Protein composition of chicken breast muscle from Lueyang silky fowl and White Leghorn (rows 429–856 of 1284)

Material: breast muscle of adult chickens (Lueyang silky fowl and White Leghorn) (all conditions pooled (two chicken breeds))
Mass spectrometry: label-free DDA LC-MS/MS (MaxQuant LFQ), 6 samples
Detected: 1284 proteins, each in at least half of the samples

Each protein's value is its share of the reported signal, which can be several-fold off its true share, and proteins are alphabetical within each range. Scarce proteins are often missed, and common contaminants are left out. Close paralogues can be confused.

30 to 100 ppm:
A0A2L2FP59 – Glutamate dehydrogenase
A0A3Q2TUG2 – Ecm29 proteasome adaptor and scaffold
A0A3Q3A731 – Uncharacterized protein
ACSL1 – AMP-binding domain-containing protein
ADIPOQ – Adiponectin
AHSA1 – Aha1_N domain-containing protein
AKR1E2 – Aldo_ket_red domain-containing protein
ALDH1A1 – Retinal dehydrogenase 1
AMPD1 – AMP deaminase
AMPD3 – AMP deaminase
ANK2 – Uncharacterized protein
ANXA4 – Annexin
ATP1B4 – Protein ATP1B4
BAG2 – BAG domain-containing protein
BSG – Basigin
CACNA1S – Voltage-dependent L-type calcium channel subunit alpha
CACNG1 – Voltage-dependent calcium channel gamma-1 subunit
CAPN1 – Calcium-activated neutral proteinase 1
CCT6 – T-complex protein 1 subunit zeta
CDC42 – Cell division control protein 42 homolog
CG-1B – Beta-galactoside-binding lectin
CLTC – Clathrin heavy chain
COPS7A – PCI domain-containing protein
COQ9 – Ubiquinone biosynthesis protein
CORO6 – Coronin
CRMP2B – Dihydropyrimidinase-related protein 2
CRYL1 – Uncharacterized protein
DAG1 – Alpha-dystroglycan
DARS – Aspartate--tRNA ligase, cytoplasmic
DCUN1D2 – DCN1-like protein
DDB1 – DNA damage-binding protein 1
DDX1 – ATP-dependent RNA helicase DDX1
DNAJB4 – J domain-containing protein
DSTN – Actin-depolymerizing factor
DUSP3 – Dual specificity protein phosphatase
ECI1 – Uncharacterized protein
EEF1B2 – Elongation factor 1-beta
EIF2S3 – Protein-synthesizing GTPase
EIF4G2 – Eukaryotic translation initiation factor 4 gamma 2
EIF4H – Eukaryotic translation initiation factor 4H
Epm2a – Protein-tyrosine-phosphatase
ETF1 – Eukaryotic peptide chain release factor subunit 1
FGB – Fibrinogen beta chain
FHL1 – Uncharacterized protein
GAMT – Guanidinoacetate N-methyltransferase
GANC – Gal_mutarotas_2 domain-containing protein
GPX3 – Uncharacterized protein
GPX4 – Glutathione peroxidase
GSTT1L – Glutathione transferase
HNRNPH2 – Uncharacterized protein
HNRNPH3 – Uncharacterized protein
HOMER3 – WH1 domain-containing protein
HSPE1 – 10 kDa heat shock protein, mitochondrial
IAH1 – SGNH_hydro domain-containing protein
IDH1 – Isocitrate dehydrogenase
IDH3B – Isocitrate dehydrogenase
KPNA4 – Importin subunit alpha
KPNB1 – Importin N-terminal domain-containing protein
LAMB2 – Uncharacterized protein
LANCL1 – Uncharacterized protein
LDHB – L-lactate dehydrogenase B chain
LOC100858647 – Uncharacterized protein
LOC100859645 – Glutathione transferase
LOC107050760 – Uncharacterized protein
LOC107055485 – 60S ribosomal protein L17
MAPK3 – Mitogen-activated protein kinase
MBP – Myelin basic protein
MNSOD – Superoxide dismutase
MPST – Sulfurtransferase
MPZ – Myelin peripheral protein
MYBPC1 – Uncharacterized protein
MYH11 – Myosin-11
MYOT – Uncharacterized protein
NDUFA9 – Epimerase domain-containing protein
NDUFAB1 – Acyl carrier protein
O42134 – Calcium-activated neutral proteinase small subunit
O93568 – Fibrinogen gamma chain
PDLIM3 – PDZ and LIM domain protein 3
PIN1 – Peptidyl-prolyl cis-trans isomerase
PPP2CA – Serine/threonine-protein phosphatase
PPP3CA – Serine/threonine-protein phosphatase
PRDX4 – Thioredoxin domain-containing protein
PRKAR2A – Uncharacterized protein
PROSC – Pyridoxal phosphate homeostasis protein
PSMA7 – Proteasome subunit alpha type
PSMB1 – Proteasome subunit beta
PSMB2 – Proteasome subunit beta
PSMB3 – Proteasome subunit beta
PSMB5 – Proteasome subunit beta type-5
PSMC5 – AAA domain-containing protein
PSMD1 – 26S proteasome non-ATPase regulatory subunit 1
PSPH – O-phosphoserine phosphohydrolase
Q6EE57 – 40S ribosomal protein S8
Q90WF1 – Filamin
Q90WR3 – Hemopexin
Q90XC0 – Malic enzyme
Q9PTY2 – Skeletal myosin heavy chain
RCJMB04_16d21 – Cold shock domain-containing protein E1
RCJMB04_24e8 – NADH dehydrogenase [ubiquinone] 1 alpha subcomplex subunit 10, mitochondrial
RCJMB04_29h3 – COP9 signalosome complex subunit 2
RCJMB04_2h4 – PCI domain-containing protein
RCJMB04_4m4 – PCI domain-containing protein
RCJMB04_7k16 – Septin
RPL13 – Large ribosomal subunit protein eL13
RPL23 – 60S ribosomal protein L23
RPL3L – Uncharacterized protein
RPS12 – 40S ribosomal protein S12
RPS2 – 40S ribosomal protein S2
RPS21 – 40S ribosomal protein S21
RPS4 – Small ribosomal subunit protein eS4
RTCB – RNA-splicing ligase RtcB homolog
RYR2 – Uncharacterized protein
S100A10 – Protein S100-A10
SDHB – Succinate dehydrogenase [ubiquinone] iron-sulfur subunit, mitochondrial
SGCD – Uncharacterized protein
SLC25A11 – Uncharacterized protein
SYNCRIP – Uncharacterized protein
SYNPO – Uncharacterized protein
TLN2 – Uncharacterized protein
tn-y – Tenascin Y variant
TPM1 – Alpha-tropomyosin 2
TUFM – Elongation factor Tu
TXNL1 – PITH domain-containing protein
UBE2D3 – UBC core domain-containing protein
UBE2M – UBC core domain-containing protein
UCH-L1 – Ubiquitin carboxyl-terminal hydrolase
UCHL3 – Ubiquitin carboxyl-terminal hydrolase
UNC45B – Protein unc-45 homolog B
VDAC3 – Voltage-dependent anion-selective channel protein 3

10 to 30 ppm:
A0A182C5Z3 – Transcription factor BTF3
A0A1L1RUS3 – Neurofilament light
A0A3Q2U0N4 – Ig-like domain-containing protein
A0A3Q2U150 – Uncharacterized protein
A0A3Q2U4V6 – Ig-like domain-containing protein
A0A3Q2U9M3 – Ig-like domain-containing protein
ABCE1 – Uncharacterized protein
ABLIM2 – Uncharacterized protein
ACO1 – Cytoplasmic aconitate hydratase
ACTR1A – Uncharacterized protein
ADPRH – Uncharacterized protein
AK2 – Adenylate kinase 2, mitochondrial
AKR1A1 – Alcohol dehydrogenase (NADP(+))
ALDH4A1 – Multifunctional fusion protein
ALDH5A1 – Succinate-semialdehyde dehydrogenase
ALDH7A1 – Aldehyde dehydrogenase (NAD(+))
ANXA1 – Annexin
ANXA5 – Annexin A5
APOA1BP – NAD(P)H-hydrate epimerase
APOO – MICOS complex subunit
ARIH1 – RBR-type E3 ubiquitin transferase
ARL8B – Uncharacterized protein
ARMT1 – Sugar phosphate phosphatase
ATP1A1 – Sodium/potassium-transporting ATPase subunit alpha
ATP1B1 – Sodium/potassium-transporting ATPase subunit beta
ATP2B4 – Calcium-transporting ATPase
ATP5J – ATP synthase-coupling factor 6, mitochondrial
B-F-S-b2m03 – Beta-2-microglobulin
BCAP29 – Endoplasmic reticulum transmembrane protein
BCAT1 – Branched-chain-amino-acid aminotransferase
CAB39 – Uncharacterized protein
CAMK2B – Calcium/calmodulin-dependent protein kinase
CARHSP1 – CSD domain-containing protein
CAV1 – Caveolin
CCT5 – CCT-epsilon
CCT8 – T-complex protein 1 subunit theta
cdc37 – Cell division cycle control protein 37
CFD – Peptidase S1 domain-containing protein
CHMP4B – Charged multivesicular body protein 4b
CKB – Creatine kinase B-type
CMPK – UMP-CMP kinase
CNBP – Cellular nucleic acid-binding protein
CNDP2 – M20_dimer domain-containing protein
COMT – Uncharacterized protein
COPS3 – COP9 signalosome complex subunit 3
COPS8 – COP9 signalosome complex subunit 8
COQ8A – Atypical kinase COQ8A, mitochondrial
COX5A – Cytochrome c oxidase polypeptide Va
cRac1A – small monomeric GTPase
cRhoA – GTP-binding protein
CRP – Pentaxin
CSE1L – Chromosome segregation 1-like protein
CST3 – Cystatin domain-containing protein
CSTB – Cystatin domain-containing protein
CTSB – Cathepsin B
CUL3 – CULLIN_2 domain-containing protein
CUL5 – CULLIN_2 domain-containing protein
CYB5A – Cytochrome b5
D0VX32 – Complex III subunit 8
DCTN2 – Dynactin subunit 2
DECR1 – Uncharacterized protein
DLST – Dihydrolipoyllysine-residue succinyltransferase component of 2-oxoglutarate dehydrogenase complex, mitochondrial
DTNA – ZZ-type domain-containing protein
DYNC1I2 – Uncharacterized protein
EIF2B – Eukaryote initiation factor 2 beta
EIF3A – Eukaryotic translation initiation factor 3 subunit A
EIF3G – Eukaryotic translation initiation factor 3 subunit G
EIF3J – Eukaryotic translation initiation factor 3 subunit J
EIF5 – Eukaryotic translation initiation factor 5
EML1 – Uncharacterized protein
ERH – Enhancer of rudimentary homolog
ETFDH – Electron transfer flavoprotein-ubiquinone oxidoreductase
F1NII6 – Ribonucloprotein
FAM210A – Protein FAM210A
FAM98A – Uncharacterized protein
FLOT1 – Flotillin
FLOT2 – Flotillin
FUNDC2 – Uncharacterized protein
G3BP1 – Uncharacterized protein
GARS – Diadenosine tetraphosphate synthetase
GBE1 – 1,4-alpha-glucan branching enzyme
GLUL – Glutamine synthetase
GOT1 – Aspartate aminotransferase
GPHN – Molybdopterin molybdenumtransferase
GRB2 – Growth factor receptor-bound protein 2
GRHPR – Uncharacterized protein
HDHD2 – STAS domain-containing protein
HHATL – Uncharacterized protein
HIBADH – 3-hydroxyisobutyrate dehydrogenase
HNRNPK – Heterogeneous nuclear ribonucleoprotein K
HNRNPU – Uncharacterized protein
HSD17B10 – Uncharacterized protein
HSPB7 – SHSP domain-containing protein
HSPBP1 – Uncharacterized protein
HSPG2 – Uncharacterized protein
IGSF9 – Calponin-homology (CH) domain-containing protein
IMPA1 – Inositol-1-monophosphatase
IMPDH2 – Inosine-5-monophosphate dehydrogenase
ITGB1BP2 – Uncharacterized protein
IVD – Butyryl-CoA dehydrogenase
KLHL40 – BTB domain-containing protein
KPNA3 – Importin subunit alpha
KTN1 – Kinectin
LANCL2 – Uncharacterized protein
LOC100858814 – Pribosyltran domain-containing protein
LOC107050163 – Uncharacterized protein
LOC107050990 – Uncharacterized protein
LOC107051050 – Uncharacterized protein
LOC107054877 – Uncharacterized protein
LOC112530475 – B30.2/SPRY domain-containing protein
LOC112531384 – AAA_lid_3 domain-containing protein
LRRFIP1 – Uncharacterized protein
MAP2K6 – Protein kinase domain-containing protein
MAPT – Microtubule-associated protein
MARC1 – MOSC domain-containing protein
MARCKS – Myristoylated alanine-rich C-kinase substrate
MCU – Calcium uniporter protein
METAP2 – Methionine aminopeptidase 2
MFAP5 – Uncharacterized protein
MOSPD1 – Motile sperm domain-containing protein 1
MT-ND5 – NADH-ubiquinone oxidoreductase chain 5
MTHFD1L – Formyltetrahydrofolate synthetase
MYL6 – Myosin light polypeptide 6
NAPA – Uncharacterized protein
NCL – Nucleolin
NDUFA11 – Complex I-B14.7
NDUFA13 – NADH dehydrogenase [ubiquinone] 1 alpha subcomplex subunit 13
NDUFA2 – NADH dehydrogenase [ubiquinone] 1 alpha subcomplex subunit 2
NDUFA5 – Complex I subunit B13
NDUFA6 – NADH dehydrogenase [ubiquinone] 1 alpha subcomplex subunit 6
NDUFA7 – Complex I-B14.5a
NDUFA8 – NADH dehydrogenase [ubiquinone] 1 alpha subcomplex subunit 8
NDUFB10 – Complex I-PDSW
NDUFB6 – Complex I-B17
NDUFB8 – NADH dehydrogenase [ubiquinone] 1 beta subcomplex subunit 8, mitochondrial
NDUFB9 – Complex I-B22
NDUFS3 – Complex I-30kD
NDUFS4 – NADH dehydrogenase [ubiquinone] iron-sulfur protein 4, mitochondrial
NDUFS5 – Complex I-15 kDa
NDUFS6 – zf-CHCC domain-containing protein
NDUFS7 – Complex I-20kD
NPLOC4 – MPN domain-containing protein
NPM1 – Nucleophosmin
NT5C1A – Uncharacterized protein
O93419 – Collagen XVIII
OTUB1 – Ubiquitin thioesterase
P01875 – Ig mu chain C region
P09244 – Tubulin beta-7 chain
PA2G4 – Peptidase_M24 domain-containing protein
PABPC4 – Polyadenylate-binding protein
PAFAH1B1 – Lissencephaly-1 homolog
PCYOX1 – Prenylcys_lyase domain-containing protein
PDAP1 – PP28 domain-containing protein
PDCD5 – Uncharacterized protein
PFDN4 – Prefoldin subunit 4
PFKFB4 – 6-phosphofructo-2-kinase
PFN2 – Profilin
PGM5 – Uncharacterized protein
PON2 – Serum paraoxonase/arylesterase 2
PPA1 – Inorganic diphosphatase
PPP1R7 – LRRcap domain-containing protein
PRKAA2 – 5-AMP-activated protein kinase catalytic subunit alpha-2
PRKAB2 – 5-AMP-activated protein kinase beta-2 non-catalytic subunit transcript variant 1
PRKAG1 – 5-AMP-activated protein kinase subunit gamma-1
PRKAG3 – 5-AMP-activated protein kinase gamma-3 non-catalytic subunit short form
PSMA2 – Proteasome subunit alpha type
PSMA6 – Proteasome subunit alpha type
PSMC2 – 26S proteasome AAA-ATPase subunit RPT1
PSMD12 – PCI domain-containing protein
PSMD13 – 26S proteasome non-ATPase regulatory subunit 13
PSMD14 – 26S proteasome regulatory subunit RPN11
PSMD4 – 26S proteasome non-ATPase regulatory subunit 4
PSMD5 – 26S proteasome non-ATPase regulatory subunit 5
PSMD6 – 26S proteasome non-ATPase regulatory subunit 6
PTGES3 – Prostaglandin E synthase 3
PTPA – Serine/threonine-protein phosphatase 2A activator
PYC – Pyruvate carboxylase
Q6EE59 – Ribosomal protein L4
Q90633 – Complement C3
Q98923 – Cell surface glycoprotein MUC18
Q9DGM5 – Fast myosin heavy chain isoform 2
Q9PTD6 – 40S ribosomal protein S6
QDPR – Uncharacterized protein
RAB10 – Ras-related protein Rab-10
RAB2A – Ras-related protein Rab-2A
RAB5B – Ras-related protein Rab-5B
RAB7A – Uncharacterized protein
RAD23B – UV excision repair protein RAD23
RANBP6 – TOG domain-containing protein
RCC1 – Uncharacterized protein
RCJMB04_10b5 – Elongation factor 1-alpha
RCJMB04_13l7 – Protein disulfide-isomerase A4
RCJMB04_14f8 – Importin subunit alpha
RCJMB04_15n8 – Peptidylprolyl isomerase
RCJMB04_17g4 – Dihydrolipoamide acetyltransferase component of pyruvate dehydrogenase complex
RCJMB04_17m6 – Uncharacterized protein
RCJMB04_19o8 – Long-chain specific acyl-CoA dehydrogenase, mitochondrial
RCJMB04_1j22 – Catalase
RCJMB04_20m7 – Aspartyl aminopeptidase
RCJMB04_23p16 – FABP domain-containing protein
RCJMB04_25o1 – 15-oxoprostaglandin 13-reductase
RCJMB04_29e19 – Nucleosome assembly protein 1-like 4
RCJMB04_29f20 – Cytochrome b5 heme-binding domain-containing protein
RCJMB04_2d15 – Calnexin
RCJMB04_2o24 – Seryl-tRNA synthetase
RCJMB04_33k20 – Apoptosis-inducing factor 1, mitochondrial
RCJMB04_33n14 – NADH dehydrogenase [ubiquinone] flavoprotein 1, mitochondrial
RCJMB04_34p20 – 60S ribosomal protein L28
RCJMB04_4g18 – NTF2 domain-containing protein
RCJMB04_5c4 – Protein kinase domain-containing protein
RCJMB04_6f1 – Annexin
RCJMB04_6j4 – Aldehyde dehydrogenase
RCJMB04_7m14 – Vacuolar protein sorting-associated protein 35
RCJMB04_8n6 – AAA domain-containing protein
RCJMB04_9n21 – Transaldolase
RDH14 – Uncharacterized protein
REEP5 – Receptor expression-enhancing protein
RNF123 – Uncharacterized protein
RPL10 – Large ribosomal subunit protein uL16
RPL15 – Large ribosomal subunit protein eL15
RPL18A – 60S ribosomal protein L18a
RPL21 – 60S ribosomal protein L21
RPL27 – Large ribosomal subunit protein eL27
RPL32 – Uncharacterized protein
RPL38 – 60S ribosomal protein L38
RPL6 – 60S ribosomal protein L6
RPL7A – Large ribosomal subunit protein eL8
RPL8 – 60S ribosomal protein L8
RPL9 – 60S ribosomal protein L9
RPLP2 – 60S acidic ribosomal protein P2
RPN1 – Dolichyl-diphosphooligosaccharide--protein glycosyltransferase subunit 1
RPS10 – S10_plectin domain-containing protein
RPS13 – Small ribosomal subunit protein uS15
RPS14 – Uncharacterized protein
RPS15A – 40S ribosomal protein S15a
RPS16 – Uncharacterized protein
RPS17 – Small ribosomal subunit protein eS17
RPS20 – 40S ribosomal protein S20
RPS28 – 40S ribosomal protein S28
RPS6KA3 – Non-specific serine/threonine protein kinase
RPS7 – 40S ribosomal protein S7
RTCA – RNA 3-terminal phosphate cyclase
RTN2 – Reticulon
S100A6 – Protein S100-A6
SAMM50 – POTRA domain-containing protein
SBDS – Ribosome maturation protein SBDS
SCRN3 – Uncharacterized protein
SEC22B – Vesicle-trafficking protein SEC22b
SEC23A – Protein transport protein SEC23
SERBP1 – HABP4_PAI-RBP1 domain-containing protein
SERPINH1 – Serpin H1
SGCG – Gamma-sarcoglycan
SGTA – SGTA_dimer domain-containing protein
SH3KBP1 – Uncharacterized protein
SLC37A4 – MFS domain-containing protein
SMTNL2 – Calponin-homology (CH) domain-containing protein
SPIA3 – SERPIN domain-containing protein
SPTBN1 – Spectrin beta chain
SSBP1 – Uncharacterized protein
STAT5B – Signal transducer and activator of transcription
STXBP1 – Syntaxin-binding protein 1
TAGLN – Transgelin
TCEB1 – Elongin-C
tcp-1 – T-complex protein 1 subunit delta
TIGAR
TIMM13 – Mitochondrial import inner membrane translocase subunit
TLN1 – Talin-1
TMPO – Uncharacterized protein
TST – Sulfurtransferase
TTR – Transthyretin
TUBA8B – Tubulin alpha chain
UBA52 – 60S ribosomal protein L40
UBE2G1 – UBC core domain-containing protein
UBE2V2 – Ubiquitin-conjugating enzyme E2 variant 2
UQCRHL – Cytochrome b-c1 complex subunit 6
USO1 – General vesicular transport factor p115
USP24 – Ubiquitinyl hydrolase 1
USP5 – Ubiquitin carboxyl-terminal hydrolase
USP7 – Ubiquitin carboxyl-terminal hydrolase 7
USP9Y – Ubiquitinyl hydrolase 1
VPS26A – Uncharacterized protein
XPO1 – Importin N-terminal domain-containing protein
YBX1 – Y-box-binding protein 1
YWHAB – 14-3-3 protein beta/alpha
YWHAH – 14_3_3 domain-containing protein
YWHAQ – 14-3-3 protein theta

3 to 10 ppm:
A0A1D5PTS7 – FERM domain-containing protein
A2NBE2 – Myosin light chain kinase 2, skeletal/cardiac muscle
APOH – Apolipoprotein H
HDGF – PWWP domain-containing protein
NID2 – Uncharacterized protein
O57660 – Enoyl-CoA hydratase
PLAA – Uncharacterized protein
RCJMB04_17k12 – Leukotriene A(4) hydrolase
RCJMB04_6n9 – SERPIN domain-containing protein
RPL36 – Large ribosomal subunit protein eL36
S100A1 – Protein S100
SUCLG2 – Succinate--CoA ligase
UBA3 – NEDD8-activating enzyme E1 catalytic subunit